## cryba1a (Beta A1-crystallin) in Danio rerio

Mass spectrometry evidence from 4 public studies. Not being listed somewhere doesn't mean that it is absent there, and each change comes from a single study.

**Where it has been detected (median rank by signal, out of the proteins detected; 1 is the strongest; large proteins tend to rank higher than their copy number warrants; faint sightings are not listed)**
eye — rank 12 of 1700 (2 studies, 8 to 17)
larva — rank 2600 of 6000 (1 study)

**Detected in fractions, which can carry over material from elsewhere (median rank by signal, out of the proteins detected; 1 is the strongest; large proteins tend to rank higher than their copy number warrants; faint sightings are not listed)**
lens, cortex — rank 3 of 1600 (1 study)
lens, nucleus — rank 5 of 1500 (1 study)